**Aedes aegypti 5578532, Electron transfer flavoprotein subunit alpha**

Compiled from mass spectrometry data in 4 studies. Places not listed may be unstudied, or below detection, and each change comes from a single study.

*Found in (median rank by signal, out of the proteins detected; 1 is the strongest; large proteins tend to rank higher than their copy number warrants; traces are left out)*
midgut  #160 of 2900 (1 study)
adult female  #65 of 450 (1 study)
testis (Aedes aegypti with Wolbachia pipientis)  #160 of 2400 (1 study)
embryo (Aedes aegypti with Wolbachia pipientis)  #130 of 1000 (1 study)
larva  #180 of 860 (1 study)
Aag-2 cells  #280 of 1400 (1 study)
Aag-2 cells (Aedes aegypti with Chikungunya virus)  #370 of 1300 (1 study)